Protein abundance in human HT29 colorectal cancer cells carrying a control CRISPR guide (1 to 416 of 7492)

HT29 is a human colorectal adenocarcinoma cell line with mutant APC, the gene whose loss drives most colorectal cancers. These cells carried a non-targeting control CRISPR guide and served as the reference line in a study of PHD2 and GSTP1 knockouts. Whole-cell lysates were digested and measured by label-free data-independent mass spectrometry.

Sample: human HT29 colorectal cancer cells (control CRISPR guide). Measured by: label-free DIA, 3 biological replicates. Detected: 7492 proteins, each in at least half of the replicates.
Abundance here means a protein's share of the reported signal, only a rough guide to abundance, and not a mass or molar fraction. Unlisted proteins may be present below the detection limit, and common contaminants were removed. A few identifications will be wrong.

  Histone H2B type 1-L (H2BC13): 3.6%
  Histone H2A type 1 (H2AC11/H2AC12/H2AC14): 3%
  Histone H2AX (H2AX): 2.9%
  Histone H4 (H4C1): 2.9%
  Actin, cytoplasmic 1 (ACTB/ACTG1): 2.3%
  Histone H3.3 (H3-3A): 1.7%
  Heat shock protein 75 kDa, mitochondrial (TRAP1): 1.3%
  Glyceraldehyde-3-phosphate dehydrogenase (GAPDH): 1.1%
  Keratin, type II cytoskeletal 8 (KRT8): 0.95%
  Elongation factor 1-alpha 1 (EEF1A1): 0.91%
  Tubulin alpha-1C chain (TUBA1C): 0.84%
  Heat shock protein HSP 90-alpha (HSP90AA1): 0.83%
  Ubiquitin-ribosomal protein eS31 fusion protein (RPS27A): 0.71%
  Keratin, type I cytoskeletal 18 (KRT18): 0.69%
  Alpha-enolase (ENO1): 0.65%
  Tubulin alpha-4A chain (TUBA4A): 0.65%
  Tubulin beta chain (TUBB): 0.63%
  Tubulin beta-3 chain (TUBB3): 0.58%
  Heat shock protein HSP 90-beta (HSP90AB1): 0.56%
  Peptidyl-prolyl cis-trans isomerase A (PPIA): 0.52%
  Heat shock cognate 71 kDa protein (HSPA8): 0.51%
  14-3-3 protein epsilon (YWHAE): 0.5%
  Nucleophosmin (NPM1): 0.5%
  Tubulin beta-6 chain (TUBB6): 0.44%
  Ezrin (EZR): 0.44%
  60 kDa heat shock protein, mitochondrial (HSPD1): 0.43%
  Peroxiredoxin-2 (PRDX2): 0.42%
  Peroxiredoxin-1 (PRDX1): 0.38%
  Profilin-1 (PFN1): 0.34%
  Pyruvate kinase PKM (PKM): 0.32%
  Putative histone H2B type 2-C (H2BC20P/H2BC19P): 0.3%
  Peroxiredoxin-4 (PRDX4): 0.29%
  Elongation factor 2 (EEF2): 0.28%
  Macrophage migration inhibitory factor (MIF): 0.27%
  GTP-binding nuclear protein Ran (RAN): 0.27%
  Triosephosphate isomerase (TPI1): 0.26%
  L-lactate dehydrogenase A chain (LDHA): 0.26%
  Histone H1.2 (H1-2): 0.26%
  Large ribosomal subunit protein P2 (RPLP2): 0.25%
  Heterogeneous nuclear ribonucleoproteins C1/C2 (HNRNPC): 0.25%
  10 kDa heat shock protein, mitochondrial (HSPE1): 0.24%
  Nucleoside diphosphate kinase A (NME1): 0.23%
  14-3-3 protein zeta/delta (YWHAZ): 0.23%
  Keratin, type I cytoskeletal 19 (KRT19): 0.23%
  Small ribosomal subunit protein eS25 (RPS25): 0.22%
  Dihydropteridine reductase (QDPR): 0.21%
  Tyrosine-protein phosphatase non-receptor type 6 (PTPN6): 0.2%
  Annexin A1 (ANXA1): 0.2%
  Fructose-bisphosphate aldolase A (ALDOA): 0.2%
  Tubulin beta-4A chain (TUBB4A): 0.2%
  Small ribosomal subunit protein uS9 (RPS16): 0.19%
  Nucleolin (NCL): 0.19%
  Eukaryotic initiation factor 4A-I (EIF4A1): 0.19%
  Phosphoglycerate mutase 1 (PGAM1): 0.19%
  Endoplasmic reticulum chaperone BiP (HSPA5): 0.19%
  Small ribosomal subunit protein uS15 (RPS13): 0.19%
  Large ribosomal subunit protein uL4 (RPL4): 0.18%
  ADP/ATP translocase 2 (SLC25A5): 0.18%
  Annexin A2 (ANXA2): 0.18%
  Small ribosomal subunit protein eS7 (RPS7): 0.18%
  Heterogeneous nuclear ribonucleoprotein K (HNRNPK): 0.18%
  Large ribosomal subunit protein eL18 (RPL18): 0.18%
  High mobility group protein B1 (HMGB1): 0.18%
  Cofilin-1 (CFL1): 0.18%
  Protein S100-A6 (S100A6): 0.18%
  Heterogeneous nuclear ribonucleoproteins A2/B1 (HNRNPA2B1): 0.18%
  Large ribosomal subunit protein uL30 (RPL7): 0.17%
  L-lactate dehydrogenase B chain (LDHB): 0.17%
  Origin recognition complex subunit 5 (ORC5): 0.17%
  Histone H2A.Z (H2AZ1/H2AZ2): 0.17%
  Small ribosomal subunit protein uS2 (RPSA): 0.17%
  Large ribosomal subunit protein uL5 (RPL11): 0.17%
  Large ribosomal subunit protein uL10 (RPLP0): 0.16%
  Large ribosomal subunit protein eL6 (RPL6): 0.16%
  Heterogeneous nuclear ribonucleoprotein D0 (HNRNPD): 0.16%
  Large ribosomal subunit protein eL14 (RPL14): 0.16%
  Endoplasmin (HSP90B1): 0.16%
  Small ribosomal subunit protein uS4 (RPS9): 0.15%
  Nucleoside diphosphate kinase B (NME2): 0.15%
  Heat shock 70 kDa protein 1A (HSPA1A/HSPA1B): 0.15%
  Stress-70 protein, mitochondrial (HSPA9): 0.15%
  Eukaryotic translation initiation factor 5A-1 (EIF5A): 0.15%
  Heat shock protein beta-1 (HSPB1): 0.15%
  Small ribosomal subunit protein uS13 (RPS18): 0.15%
  Large ribosomal subunit protein uL11 (RPL12): 0.15%
  Small ribosomal subunit protein uS12 (RPS23): 0.15%
  Annexin A5 (ANXA5): 0.14%
  Malate dehydrogenase, mitochondrial (MDH2): 0.14%
  Eukaryotic initiation factor 4A-III (EIF4A3): 0.14%
  Large ribosomal subunit protein uL1 (RPL10A): 0.14%
  Heterogeneous nuclear ribonucleoprotein U (HNRNPU): 0.14%
  Small ribosomal subunit protein eS4, X isoform (RPS4X): 0.14%
  Large ribosomal subunit protein eL8 (RPL7A): 0.13%
  Large ribosomal subunit protein uL15 (RPL27A): 0.13%
  Large ribosomal subunit protein eL13 (RPL13): 0.13%
  Small ribosomal subunit protein uS10 (RPS20): 0.13%
  5-taurinomethyluridine-[tRNA] synthase subunit GTPB3, mitochondrial (GTPBP3): 0.13%
  Small ribosomal subunit protein uS5 (RPS2): 0.13%
  Small ribosomal subunit protein uS3 (RPS3): 0.13%
  Large ribosomal subunit protein eL27 (RPL27): 0.13%
  Small ribosomal subunit protein eS8 (RPS8): 0.13%
  Nucleolar protein 6 (NOL6): 0.13%
  Heterogeneous nuclear ribonucleoprotein A1 (HNRNPA1): 0.13%
  Small ribosomal subunit protein eS19 (RPS19): 0.13%
  Elongation factor 1-delta (EEF1D): 0.13%
  Large ribosomal subunit protein uL23 (RPL23A): 0.12%
  Poly(rC)-binding protein 2 (PCBP2): 0.12%
  Ubiquitin-like FUBI-ribosomal protein eS30 fusion protein (FAU): 0.12%
  Peroxisomal multifunctional enzyme type 2 (HSD17B4): 0.12%
  Histone H3-7 (H3-7): 0.12%
  Small ribosomal subunit protein eS28 (RPS28): 0.12%
  Large ribosomal subunit protein uL6 (RPL9): 0.12%
  Small ribosomal subunit protein eS10 (RPS10): 0.12%
  Elongation factor 1-beta (EEF1B2): 0.12%
  T-complex protein 1 subunit delta (CCT4): 0.12%
  ATP synthase F(1) complex subunit alpha, mitochondrial (ATP5F1A): 0.12%
  Large ribosomal subunit protein eL34 (RPL34): 0.12%
  Small ribosomal subunit protein uS14 (RPS29): 0.11%
  Phosphoglycerate kinase 1 (PGK1): 0.11%
  Stress-induced-phosphoprotein 1 (STIP1): 0.11%
  Large ribosomal subunit protein uL3 (RPL3): 0.11%
  Elongation factor 1-gamma (EEF1G): 0.11%
  Fatty acid synthase (FASN): 0.11%
  Heterogeneous nuclear ribonucleoprotein F (HNRNPF): 0.11%
  Small ribosomal subunit protein eS27 (RPS27): 0.11%
  Polypyrimidine tract-binding protein 1 (PTBP1): 0.11%
  Large ribosomal subunit protein eL31 (RPL31): 0.11%
  Small ribosomal subunit protein uS17 (RPS11): 0.11%
  Nascent polypeptide-associated complex subunit alpha, muscle-specific form (NACA): 0.11%
  Large ribosomal subunit protein eL24 (RPL24): 0.11%
  Large ribosomal subunit protein uL29 (RPL35): 0.11%
  Large ribosomal subunit protein uL14 (RPL23): 0.11%
  ATP synthase F(1) complex subunit beta, mitochondrial (ATP5F1B): 0.11%
  Small ribosomal subunit protein uS8 (RPS15A): 0.11%
  Small ribosomal subunit protein RACK1 (RACK1): 0.11%
  Large ribosomal subunit protein eL36 (RPL36): 0.1%
  Large ribosomal subunit protein uL24 (RPL26): 0.1%
  Small ribosomal subunit protein eS1 (RPS3A): 0.1%
  BLOC-2 complex member HPS6 (HPS6): 0.1%
  Poly(rC)-binding protein 1 (PCBP1): 0.1%
  Small ribosomal subunit protein eS26 (RPS26): 0.1%
  Serine/arginine-rich splicing factor 3 (SRSF3): 0.1%
  Transcription elongation factor SPT6 (SUPT6H): 0.1%
  Protein disulfide-isomerase (P4HB): 0.099%
  Probable ATP-dependent RNA helicase DDX5 (DDX5): 0.098%
  Large ribosomal subunit protein uL22 (RPL17): 0.096%
  Small ribosomal subunit protein eS24 (RPS24): 0.095%
  X-ray repair cross-complementing protein 6 (XRCC6): 0.094%
  Transketolase (TKT): 0.094%
  Mothers against decapentaplegic homolog 2 (SMAD2): 0.094%
  T-complex protein 1 subunit theta (CCT8): 0.092%
  Thioredoxin-dependent peroxide reductase, mitochondrial (PRDX3): 0.092%
  Small ribosomal subunit protein eS6 (RPS6): 0.092%
  Small ubiquitin-related modifier 3 (SUMO3): 0.092%
  Proliferating cell nuclear antigen (PCNA): 0.09%
  Aconitate hydratase, mitochondrial (ACO2): 0.089%
  Integrin alpha-3 (ITGA3): 0.089%
  Alpha-actinin-4 (ACTN4): 0.088%
  Prohibitin 1 (PHB1): 0.088%
  Splicing factor, proline- and glutamine-rich (SFPQ): 0.088%
  Heterogeneous nuclear ribonucleoprotein Q (SYNCRIP): 0.086%
  T-complex protein 1 subunit zeta (CCT6A): 0.086%
  T-complex protein 1 subunit alpha (TCP1): 0.084%
  T-complex protein 1 subunit gamma (CCT3): 0.084%
  Large ribosomal subunit protein eL21 (RPL21): 0.084%
  Large ribosomal subunit protein eL20 (RPL18A): 0.083%
  Large ribosomal subunit protein uL13 (RPL13A): 0.083%
  Polyadenylate-binding protein 1 (PABPC1): 0.082%
  Peptidyl-prolyl cis-trans isomerase B (PPIB): 0.082%
  Heterogeneous nuclear ribonucleoprotein M (HNRNPM): 0.082%
  T-complex protein 1 subunit epsilon (CCT5): 0.081%
  Rab GDP dissociation inhibitor beta (GDI2): 0.08%
  Protein SET (SET): 0.08%
  Galectin-1 (LGALS1): 0.08%
  Stathmin (STMN1): 0.08%
  Calnexin (CANX): 0.079%
  Serine/arginine-rich splicing factor 2 (SRSF2): 0.079%
  14-3-3 protein eta (YWHAH): 0.079%
  Unconventional myosin-Ic (MYO1C): 0.078%
  Aurora kinase A (AURKA): 0.078%
  Thioredoxin (TXN): 0.078%
  Large ribosomal subunit protein eL39 (RPL39/RPL39P5): 0.077%
  Syntaxin-binding protein 4 (STXBP4): 0.077%
  N-alpha-acetyltransferase 15, NatA auxiliary subunit (NAA15): 0.077%
  Heat shock 70 kDa protein 4 (HSPA4): 0.077%
  Prohibitin-2 (PHB2): 0.077%
  Ras-related protein Rab-10 (RAB10): 0.077%
  Non-selective voltage-gated ion channel VDAC1 (VDAC1): 0.077%
  X-ray repair cross-complementing protein 5 (XRCC5): 0.076%
  Protein disulfide-isomerase A3 (PDIA3): 0.076%
  Non-selective voltage-gated ion channel VDAC2 (VDAC2): 0.076%
  Ribosomal protein S6 kinase alpha-1 (RPS6KA1): 0.076%
  Chloride intracellular channel protein 1 (CLIC1): 0.075%
  Small ribosomal subunit protein eS12 (RPS12): 0.075%
  Fructose-bisphosphate aldolase C (ALDOC): 0.074%
  T-complex protein 1 subunit beta (CCT2): 0.073%
  Cytospin-A (SPECC1L): 0.073%
  Leucine-rich repeat-containing protein 59 (LRRC59): 0.072%
  Prelamin-A/C (LMNA): 0.072%
  Small ribosomal subunit protein uS11 (RPS14): 0.072%
  Large ribosomal subunit protein eL38 (RPL38): 0.072%
  Solute carrier family 25 member 3 (SLC25A3): 0.07%
  Fatty acid-binding protein 5 (FABP5): 0.069%
  Large ribosomal subunit protein eL15 (RPL15): 0.069%
  Large ribosomal subunit protein eL33 (RPL35A): 0.068%
  Matrin-3 (MATR3): 0.068%
  WD repeat-containing protein 89 (WDR89): 0.068%
  Rho GDP-dissociation inhibitor 1 (ARHGDIA): 0.067%
  Nucleosome assembly protein 1-like 1 (NAP1L1): 0.067%
  La-related protein 1 (LARP1): 0.067%
  DNA polymerase delta catalytic subunit (POLD1): 0.067%
  Importin subunit alpha-1 (KPNA2): 0.066%
  Y-box-binding protein 1 (YBX1): 0.066%
  Myelin protein zero-like protein 1 (MPZL1): 0.066%
  Lipopolysaccharide-responsive and beige-like anchor protein (LRBA): 0.065%
  Heterogeneous nuclear ribonucleoprotein A/B (HNRNPAB): 0.065%
  Ribosomal protein eL22-like (RPL22L1): 0.065%
  Small nuclear ribonucleoprotein-associated proteins B and B' (SNRPB): 0.065%
  Protein MEMO1 (MEMO1): 0.064%
  Obg-like ATPase 1 (OLA1): 0.064%
  Heterogeneous nuclear ribonucleoprotein H (HNRNPH1): 0.063%
  Oxygen-dependent coproporphyrinogen-III oxidase, mitochondrial (CPOX): 0.063%
  Forkhead box protein K2 (FOXK2): 0.063%
  Translationally-controlled tumor protein (TPT1): 0.063%
  Glucose-6-phosphate isomerase (GPI): 0.063%
  Spliceosome RNA helicase DDX39B (DDX39B): 0.063%
  Filamin-B (FLNB): 0.063%
  Calreticulin (CALR): 0.062%
  Clathrin heavy chain 1 (CLTC): 0.062%
  Large ribosomal subunit protein eL19 (RPL19): 0.062%
  Histone H2A type 2-B (H2AC21): 0.062%
  Protein S100-A4 (S100A4): 0.061%
  Moesin (MSN): 0.061%
  Small nuclear ribonucleoprotein Sm D3 (SNRPD3): 0.061%
  Cytochrome b5 type B (CYB5B): 0.06%
  Importin subunit beta-1 (KPNB1): 0.06%
  Transcription intermediary factor 1-beta (TRIM28): 0.06%
  Peroxiredoxin-6 (PRDX6): 0.06%
  Peptidyl-prolyl cis-trans isomerase FKBP4 (FKBP4): 0.06%
  Histone H2A type 1-B/E (H2AC4/H2AC25): 0.059%
  S-methyl-5'-thioadenosine phosphorylase (MTAP): 0.059%
  Adenosylhomocysteinase (AHCY): 0.059%
  Tyrosine-protein kinase Yes (YES1): 0.059%
  T-complex protein 1 subunit eta (CCT7): 0.059%
  Cellular retinoic acid-binding protein 2 (CRABP2): 0.059%
  Inosine-5'-monophosphate dehydrogenase 2 (IMPDH2): 0.058%
  Large ribosomal subunit protein uL18 (RPL5): 0.058%
  Superoxide dismutase [Cu-Zn] (SOD1): 0.058%
  Small nuclear ribonucleoprotein E (SNRPE): 0.058%
  Elongation factor Tu, mitochondrial (TUFM): 0.058%
  Large ribosomal subunit protein uL2 (RPL8): 0.057%
  Creatine kinase B-type (CKB): 0.057%
  Large ribosomal subunit protein eL28 (RPL28): 0.057%
  Malate dehydrogenase, cytoplasmic (MDH1): 0.057%
  Small ribosomal subunit protein uS7 (RPS5): 0.057%
  Small ribosomal subunit protein eS17 (RPS17): 0.057%
  Large ribosomal subunit protein eL32 (RPL32): 0.057%
  Transferrin receptor protein 1 (TFRC): 0.056%
  ADP-ribosylation factor 4 (ARF4): 0.056%
  Ras-related protein Rab-1A (RAB1A): 0.056%
  Serine/arginine-rich splicing factor 1 (SRSF1): 0.056%
  Rho guanine nucleotide exchange factor 18 (ARHGEF18): 0.055%
  SERPINE1 mRNA-binding protein 1 (SERBP1): 0.055%
  Annexin A3 (ANXA3): 0.055%
  RNA-binding motif protein, X chromosome (RBMX): 0.055%
  Cytochrome c (CYCS): 0.055%
  Small ribosomal subunit protein eS21 (RPS21): 0.054%
  Fascin (FSCN1): 0.054%
  ATP-dependent RNA helicase A (DHX9): 0.054%
  Tropomyosin alpha-4 chain (TPM4): 0.054%
  Zinc finger CCCH-type antiviral protein 1 (ZC3HAV1): 0.053%
  Large ribosomal subunit protein uL16 (RPL10): 0.053%
  Inorganic pyrophosphatase (PPA1): 0.053%
  F-actin-capping protein subunit alpha-1 (CAPZA1): 0.052%
  Acidic leucine-rich nuclear phosphoprotein 32 family member B (ANP32B): 0.052%
  GTP-binding protein 4 (GTPBP4): 0.051%
  Ras-related protein Rab-15 (RAB15): 0.051%
  Hsc70-interacting protein (ST13): 0.051%
  Proliferation-associated protein 2G4 (PA2G4): 0.051%
  Large ribosomal subunit protein eL22 (RPL22): 0.051%
  Ran-specific GTPase-activating protein (RANBP1): 0.051%
  Calcyclin-binding protein (CACYBP): 0.051%
  AP-3 complex subunit mu-2 (AP3M2): 0.051%
  Small nuclear ribonucleoprotein Sm D1 (SNRPD1): 0.051%
  Heterogeneous nuclear ribonucleoprotein A3 (HNRNPA3): 0.05%
  Serine/arginine-rich splicing factor 7 (SRSF7): 0.05%
  Parkinson disease protein 7 (PARK7): 0.05%
  Non-POU domain-containing octamer-binding protein (NONO): 0.05%
  Probable helicase with zinc finger domain (HELZ): 0.05%
  ADP-ribosylation factor 3 (ARF3): 0.05%
  Polyadenylate-binding protein 4 (PABPC4): 0.049%
  KH domain-containing, RNA-binding, signal transduction-associated protein 1 (KHDRBS1): 0.049%
  Acylphosphatase-1 (ACYP1): 0.049%
  CD44 antigen (CD44): 0.049%
  Serine/arginine-rich splicing factor 4 (SRSF4): 0.048%
  Transcription factor BTF3 (BTF3): 0.048%
  rRNA 2'-O-methyltransferase fibrillarin (FBL): 0.048%
  N-acetylneuraminate-9-phosphate synthase (NANS): 0.048%
  Interleukin enhancer-binding factor 2 (ILF2): 0.047%
  Amino acid transporter heavy chain SLC3A2 (SLC3A2): 0.047%
  DnaJ homolog subfamily A member 1 (DNAJA1): 0.047%
  Phosphatidylethanolamine-binding protein 1 (PEBP1): 0.047%
  Myosin light chain 6B (MYL6B): 0.047%
  Eukaryotic translation initiation factor 3 subunit A (EIF3A): 0.047%
  Large ribosomal subunit protein eL29 (RPL29): 0.047%
  S-adenosylmethionine synthase isoform type-2 (MAT2A): 0.047%
  Transaldolase (TALDO1): 0.047%
  Unhealthy ribosome biogenesis protein 2 homolog (URB2): 0.047%
  Protein S100-A10 (S100A10): 0.047%
  N(G),N(G)-dimethylarginine dimethylaminohydrolase 1 (DDAH1): 0.047%
  Serpin H1 (SERPINH1): 0.047%
  NudC domain-containing protein 1 (NUDCD1): 0.046%
  Complement component 1 Q subcomponent-binding protein, mitochondrial (C1QBP): 0.046%
  Serine/threonine-protein phosphatase 2A 65 kDa regulatory subunit A alpha isoform (PPP2R1A): 0.046%
  Myosin-9 (MYH9): 0.046%
  Ras GTPase-activating protein-binding protein 1 (G3BP1): 0.045%
  Bifunctional phosphoribosylaminoimidazole carboxylase/phosphoribosylaminoimidazole succinocarboxamide synthetase (PAICS): 0.044%
  Glutathione S-transferase omega-1 (GSTO1): 0.044%
  SUMO-conjugating enzyme UBC9 (UBE2I): 0.044%
  Basigin (BSG): 0.043%
  Activator of 90 kDa heat shock protein ATPase homolog 1 (AHSA1): 0.043%
  Proteasome subunit alpha type-1 (PSMA1): 0.043%
  Protein FAM114A2 (FAM114A2): 0.043%
  Nucleolar RNA helicase 2 (DDX21): 0.043%
  Filamin-A (FLNA): 0.043%
  Bifunctional glutamate/proline--tRNA ligase (EPRS1): 0.043%
  Putative small nuclear ribonucleoprotein G-like protein 15 (SNRPGP15/SNRPG): 0.043%
  RNA-binding protein 3 (RBM3): 0.042%
  Adenylyl cyclase-associated protein 1 (CAP1): 0.042%
  RNA-binding protein FUS (FUS): 0.041%
  DNA damage-binding protein 2 (DDB2): 0.041%
  Importin-5 (IPO5): 0.041%
  Interleukin enhancer-binding factor 3 (ILF3): 0.041%
  High mobility group protein B2 (HMGB2): 0.041%
  Heterogeneous nuclear ribonucleoprotein L (HNRNPL): 0.041%
  Ubiquitin-conjugating enzyme E2 D3 (UBE2D3): 0.041%
  Ubiquitin-conjugating enzyme E2 L3 (UBE2L3): 0.041%
  Cytochrome c oxidase subunit 2 (MT-CO2): 0.041%
  ATP-dependent RNA helicase DDX3X (DDX3X): 0.041%
  Fatty acid CoA ligase Acsl3 (ACSL3): 0.041%
  Histone H1.0 (H1-0): 0.04%
  Small ribosomal subunit protein uS19 (RPS15): 0.04%
  Histone acetyltransferase KAT2A (KAT2A): 0.04%
  Ras-related protein Rab-11B (RAB11B): 0.04%
  Ras GTPase-activating protein nGAP (RASAL2): 0.04%
  Probable ATP-dependent RNA helicase DDX23 (DDX23): 0.04%
  Reticulon-4 (RTN4): 0.04%
  Endoplasmic reticulum resident protein 29 (ERP29): 0.04%
  DNA topoisomerase 1 (TOP1): 0.04%
  Lamina-associated polypeptide 2, isoform alpha (TMPO): 0.04%
  HLA class I histocompatibility antigen, C alpha chain (HLA-C): 0.04%
  Asparagine synthetase [glutamine-hydrolyzing] (ASNS): 0.04%
  Ubiquitin carboxyl-terminal hydrolase 11 (USP11): 0.04%
  Constitutive coactivator of PPAR-gamma-like protein 1 (FAM120A): 0.04%
  THO complex subunit 4 (ALYREF): 0.04%
  Trifunctional purine biosynthetic protein adenosine-3 (GART): 0.039%
  Heat shock protein 105 kDa (HSPH1): 0.039%
  2',3'-cyclic-nucleotide 3'-phosphodiesterase (CNP): 0.039%
  Lactoylglutathione lyase (GLO1): 0.039%
  ATP synthase F(0) complex subunit g, mitochondrial (ATP5MG): 0.039%
  Syntaxin-8 (STX8): 0.039%
  Cytochrome c oxidase subunit 4 isoform 1, mitochondrial (COX4I1): 0.039%
  High mobility group protein HMG-I/HMG-Y (HMGA1): 0.039%
  Signal recognition particle 14 kDa protein (SRP14): 0.039%
  Ubiquitin-like modifier-activating enzyme 1 (UBA1): 0.039%
  Dynactin subunit 1 (DCTN1): 0.039%
  Serine hydroxymethyltransferase, mitochondrial (SHMT2): 0.039%
  Nuclear autoantigen Sp-100 (SP100): 0.038%
  14-3-3 protein gamma (YWHAG): 0.038%
  Calmodulin-1 (CALM1/CALM2/CALM3): 0.038%
  Small nuclear ribonucleoprotein Sm D2 (SNRPD2): 0.038%
  Ras-related protein Rab-7a (RAB7A): 0.038%
  Proteasome subunit alpha type-7 (PSMA7): 0.038%
  6-phosphogluconate dehydrogenase, decarboxylating (PGD): 0.038%
  Nucleolar transcription factor 1 (UBTF): 0.037%
  Myosin light polypeptide 6 (MYL6): 0.037%
  Large ribosomal subunit protein bL12m (MRPL12): 0.037%
  Dolichyl-diphosphooligosaccharide--protein glycosyltransferase subunit 1 (RPN1): 0.037%
  Transitional endoplasmic reticulum ATPase (VCP): 0.037%
  Barrier-to-autointegration factor (BANF1): 0.037%
  Citrate synthase, mitochondrial (CS): 0.037%
  Far upstream element-binding protein 2 (KHSRP): 0.037%
  Histone-binding protein RBBP7 (RBBP7): 0.037%
  ATP synthase peripheral stalk subunit OSCP, mitochondrial (ATP5PO): 0.037%
  Golgi apparatus protein 1 (GLG1): 0.037%
  Heterogeneous nuclear ribonucleoprotein R (HNRNPR): 0.036%
  Procollagen-lysine,2-oxoglutarate 5-dioxygenase 2 (PLOD2): 0.036%
  D-dopachrome decarboxylase (DDT): 0.036%
  Microtubule-associated protein RP/EB family member 1 (MAPRE1): 0.036%
  DNA repair nuclease/redox regulator APEX1 (APEX1): 0.036%
  Protein S100-A11 (S100A11): 0.036%
  Cyclin-dependent kinase 1 (CDK1): 0.036%
  Ornithine aminotransferase, mitochondrial (OAT): 0.036%
  Large ribosomal subunit protein eL30 (RPL30): 0.036%
  Glutathione S-transferase kappa 1 (GSTK1): 0.036%
  Heterogeneous nuclear ribonucleoprotein A0 (HNRNPA0): 0.035%
  Proteasome subunit alpha type-4 (PSMA4): 0.035%
  Ras-related protein Rap-1A (RAP1A): 0.035%
  5'-nucleotidase domain-containing protein 3 (NT5DC3): 0.035%
  DNA replication licensing factor MCM5 (MCM5): 0.035%
  DNA replication licensing factor MCM2 (MCM2): 0.035%
  Neutral alpha-glucosidase AB (GANAB): 0.035%
  Heterogeneous nuclear ribonucleoprotein D-like (HNRNPDL): 0.035%
  Nuclear autoantigenic sperm protein (NASP): 0.035%
  Caprin-1 (CAPRIN1): 0.034%
  Ubiquitin-conjugating enzyme E2 N (UBE2N): 0.034%
  Dolichyl-diphosphooligosaccharide--protein glycosyltransferase 48 kDa subunit (DDOST): 0.034%
  Secretory carrier-associated membrane protein 1 (SCAMP1): 0.034%
  26S proteasome regulatory subunit 7 (PSMC2): 0.034%
  Splicing factor U2AF 35 kDa subunit (U2AF1): 0.034%
  Nuclear RNA export factor 1 (NXF1): 0.034%
  Inorganic pyrophosphatase 2, mitochondrial (PPA2): 0.034%
  U5 small nuclear ribonucleoprotein 200 kDa helicase (SNRNP200): 0.034%
  Exportin-2 (CSE1L): 0.033%
  Mannosyl-oligosaccharide glucosidase (MOGS): 0.033%
  Long-chain fatty acid transport protein 6 (SLC27A6): 0.033%

Histones, cytoplasmic actin, tubulins, chaperones such as HSP90 and HSC70, and glycolytic enzymes including GAPDH, enolase and pyruvate kinase lead the list, as expected for a proliferating cell line. The simple epithelial keratins 8 and 18 rank high, in keeping with the line's colonic epithelial origin.